Elmsan1, ELM2 and Myb/SANT domain containing 1, Rattus norvegicus [D4ACA6]

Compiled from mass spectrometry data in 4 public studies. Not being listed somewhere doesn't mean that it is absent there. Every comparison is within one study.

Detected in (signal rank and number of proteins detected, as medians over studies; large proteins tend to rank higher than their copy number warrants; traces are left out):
- R28 cells [rank 2500 of 4200 (1 study)]
- heart primordium [rank 4200 of 7200 (1 study)]
- neurointermediate lobe of pituitary [rank 4400 of 7400 (2 studies)]